Zea mays LOC100273031, NADP-dependent oxidoreductase domain-containing protein

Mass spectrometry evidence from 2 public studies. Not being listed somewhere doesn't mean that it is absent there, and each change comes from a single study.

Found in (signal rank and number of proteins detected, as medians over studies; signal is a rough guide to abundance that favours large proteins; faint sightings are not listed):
leaf  no. 680 of 1400 (2 studies, 470 to 890)

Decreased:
PEG osmotic stress vs control in tolerant line, in leaves of popcorn maize seedlings of the osmotic-tolerant inbred line 1824-2: 3.8× (n=3)
PEG osmotic stress vs control in sensitive line, in leaves of popcorn maize seedlings of the osmotic-sensitive inbred line 1877-3: 9.1× (n=3)